**Proteome changes after shRNA knockdown of TM9SF2 in human NCI-H460 lung cancer cells**

TM9SF2 is a nine-transmembrane protein of the Golgi and endosomes. In this study it was reported to bind the glycolytic enzyme PGK1 and to promote recycling of PD-L1 back to the plasma membrane rather than its degradation in lysosomes. NCI-H460 lung carcinoma cells were depleted of TM9SF2 by shRNA and compared with cells carrying a non-targeting shRNA. Whole-cell lysates were analysed by data-independent acquisition mass spectrometry.

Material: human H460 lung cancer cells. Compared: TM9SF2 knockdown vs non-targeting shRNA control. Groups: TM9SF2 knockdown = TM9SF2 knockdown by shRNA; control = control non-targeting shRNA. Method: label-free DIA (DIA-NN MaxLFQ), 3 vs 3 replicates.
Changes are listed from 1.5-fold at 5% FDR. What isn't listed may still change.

Of 6530 proteins compared, 81 were higher and 91 lower in “TM9SF2 knockdown” than in “control”.

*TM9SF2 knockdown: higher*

| gene | fold | replicates agreeing |
| --- | --- | --- |
| ACE | 3.5x | 3/3 |
| PNMT | 3.1x | 3/3 |
| CALB1 | 2.6x | 3/3 |
| ACAD11 | 2.4x | 3/3 |
| STRIP2 | 2.3x | 3/3 |
| AP3S2 | 2.2x | 3/3 |
| SETD6 | 2.1x | 3/3 |
| SFXN2 | 2x | 3/3 |
| DAB2 | 2x | 3/3 |
| OCRL | 2x | 3/3 |
| SYTL4 | 1.9x | 3/3 |
| RABL6 | 1.9x | 3/3 |
| RAB11FIP5 | 1.9x | 3/3 |
| KBTBD8 | 1.9x | 2/2 |
| CLN5 | 1.8x | 3/3 |
| CFH | 1.8x | 3/3 |
| SPATS2 | 1.8x | 3/3 |
| SPTAN1 | 1.8x | 3/3 |
| KIAA0513 | 1.8x | 3/3 |
| FNBP1 | 1.8x | 3/3 |
| SCYL3 | 1.7x | 3/3 |
| PPP2R5B | 1.7x | 3/3 |
| DYSF | 1.7x | 3/3 |
| CRELD2 | 1.7x | 3/3 |
| ANTXR2 | 1.7x | 3/3 |
| MAP7 | 1.7x | 3/3 |
| NQO1 | 1.7x | 3/3 |
| RENBP | 1.7x | 3/3 |
| TRAF3 | 1.7x | 3/3 |
| PTPRC | 1.7x | 3/3 |
| RAB6B | 1.6x | 3/3 |
| ATF3 | 1.6x | 3/3 |
| CARHSP1 | 1.6x | 3/3 |
| TUBB3 | 1.6x | 3/3 |
| TFAP2B | 1.6x | 3/3 |
| RRAS2 | 1.6x | 3/3 |
| CCDC90B | 1.6x | 3/3 |
| ZYX | 1.6x | 3/3 |
| GPX4 | 1.6x | 3/3 |
| RAB11FIP1 | 1.6x | 3/3 |
| PLCL1 | 1.6x | 3/3 |
| DNAJC10 | 1.6x | 3/3 |
| PEX11B | 1.6x | 3/3 |
| NPC1 | 1.6x | 3/3 |
| TGFBR3 | 1.6x | 3/3 |
| COPZ1 | 1.6x | 3/3 |
| SPARC | 1.6x | 3/3 |
| ACSL4 | 1.6x | 3/3 |
| F11R | 1.6x | 3/3 |
| TRIB3 | 1.6x | 3/3 |
| ELOVL1 | 1.6x | 3/3 |
| AUH | 1.6x | 3/3 |
| CYB561A3 | 1.6x | 3/3 |
| GLB1L2 | 1.6x | 3/3 |
| SELENOH | 1.6x | 3/3 |
| DPCD | 1.6x | 3/3 |
| GPCPD1 | 1.6x | 3/3 |
| UCK1 | 1.5x | 3/3 |
| GIPC3 | 1.5x | 3/3 |
| UBE3C | 1.5x | 3/3 |
| SERPINF1 | 1.5x | 3/3 |
| STIM2 | 1.5x | 3/3 |
| GP1BB | 1.5x | 3/3 |
| GCAT | 1.5x | 3/3 |
| NPEPPS | 1.5x | 3/3 |
| AGO1 | 1.5x | 3/3 |
| GSTZ1 | 1.5x | 3/3 |
| KEL | 1.5x | 3/3 |
| RPP25 | 1.5x | 3/3 |
| LIN28A | 1.5x | 3/3 |
| ATF6 | 1.5x | 3/3 |
| STXBP5 | 1.5x | 3/3 |
| LIN28B | 1.5x | 3/3 |
| SAR1B | 1.5x | 3/3 |
| PEX10 | 1.5x | 3/3 |
| ATP1B2 | 1.5x | 3/3 |
| LPCAT3 | 1.5x | 3/3 |
| NSMAF | 1.5x | 3/3 |
| COPS7A | 1.5x | 3/3 |
| PIP4P2 | 1.5x | 3/3 |
| NUDT18 | 1.5x | 3/3 |

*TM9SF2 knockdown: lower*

| gene name | fold | replicates agreeing |
| --- | --- | --- |
| TM9SF2 | 7.4x | 3/3 |
| VIL1 | 5x | 3/3 |
| CA1 | 4.3x | 3/3 |
| PTGR2 | 3.4x | 3/3 |
| S100A4 | 2.8x | 3/3 |
| PAGE1 | 2.7x | 3/3 |
| CKMT1A | 2.5x | 3/3 |
| AHNAK | 2.4x | 3/3 |
| ARHGEF2 | 2.3x | 3/3 |
| EMILIN1 | 2.2x | 3/3 |
| SNCG | 2.1x | 3/3 |
| YOD1 | 2.1x | 3/3 |
| BPNT2 | 2.1x | 3/3 |
| PUDP | 2x | 3/3 |
| RCN3 | 2x | 3/3 |
| TROAP | 2x | 3/3 |
| C1GALT1 | 2x | 3/3 |
| AKAP1 | 2x | 3/3 |
| PACSIN1 | 2x | 2/2 |
| DLK1 | 2x | 3/3 |
| CARD19 | 2x | 3/3 |
| AIF1L | 1.9x | 3/3 |
| PKLR | 1.9x | 3/3 |
| RAC2 | 1.9x | 3/3 |
| FAM3C | 1.9x | 3/3 |
| EPPK1 | 1.9x | 3/3 |
| H1-6 | 1.8x | 3/3 |
| TWF1 | 1.8x | 3/3 |
| OAS3 | 1.8x | 3/3 |
| AHSP | 1.8x | 3/3 |
| RBP5 | 1.8x | 3/3 |
| SQOR | 1.8x | 2/2 |
| ME2 | 1.8x | 3/3 |
| CORO1A | 1.8x | 3/3 |
| TNFRSF10B | 1.8x | 3/3 |
| Mgu | 1.8x | 3/3 |
| ACSF2 | 1.8x | 3/3 |
| ARG2 | 1.8x | 3/3 |
| FAM241A | 1.8x | 3/3 |
| CYRIA | 1.7x | 3/3 |
| CDCA2 | 1.7x | 3/3 |
| ITGB5 | 1.7x | 3/3 |
| CAPG | 1.7x | 3/3 |
| SGMS1 | 1.7x | 3/3 |
| PARD6B | 1.7x | 3/3 |
| C5orf24 | 1.7x | 3/3 |
| GPD1L | 1.7x | 3/3 |
| TBX1 | 1.7x | 3/3 |
| FAM107B | 1.7x | 3/3 |
| CMBL | 1.7x | 3/3 |
| CHST11 | 1.7x | 3/3 |
| MAPK9 | 1.7x | 3/3 |
| EXOC3L2 | 1.7x | 3/3 |
| ZNF217 | 1.7x | 3/3 |
| ALKBH5 | 1.7x | 3/3 |
| JUNB | 1.7x | 3/3 |
| CHST14 | 1.7x | 2/2 |
| FHL1 | 1.6x | 3/3 |
| C11orf54 | 1.6x | 3/3 |
| GCA | 1.6x | 3/3 |
| ANXA3 | 1.6x | 3/3 |
| ENDOD1 | 1.6x | 3/3 |
| ATP11C | 1.6x | 3/3 |
| PRKAR2B | 1.6x | 3/3 |
| ESPN | 1.6x | 3/3 |
| PSMB9 | 1.6x | 3/3 |
| ZFP92 | 1.6x | 3/3 |
| GSTM2 | 1.6x | 3/3 |
| STAR | 1.6x | 3/3 |
| STK3 | 1.6x | 3/3 |
| CCNB1 | 1.6x | 3/3 |
| GOLIM4 | 1.6x | 3/3 |
| GAN | 1.6x | 3/3 |
| NDRG1 | 1.6x | 3/3 |
| AHCYL1 | 1.6x | 3/3 |
| FNIP1 | 1.6x | 3/3 |
| EEIG2 | 1.6x | 3/3 |
| PHYH | 1.6x | 3/3 |
| NBN | 1.6x | 3/3 |
| MAN2A1 | 1.6x | 3/3 |
| TOP2A | 1.6x | 3/3 |
| CKS2 | 1.6x | 3/3 |
| ALDH1A2 | 1.6x | 3/3 |
| VAV1 | 1.6x | 3/3 |
| NUFIP1 | 1.5x | 3/3 |
| LATS1 | 1.5x | 3/3 |
| FERMT2 | 1.5x | 3/3 |
| PIK3C2A | 1.5x | 3/3 |
| HJURP | 1.5x | 3/3 |
| ATP5IF1 | 1.5x | 3/3 |
| CYB5R4 | 1.5x | 3/3 |

TM9SF2 itself falls about sevenfold, confirming the knockdown. Several endosomal and lysosomal proteins rise, including the sorting proteins AP3S2, DAB2, OCRL and RAB11FIP5 and the lysosomal enzyme CLN5, which fits a role for TM9SF2 in the endosomal system. Strong shifts in proteins such as villin-1, carbonic anhydrase 1, PNMT and calbindin have no obvious link to TM9SF2 and may reflect shRNA off-target effects or drift in the selected cell population.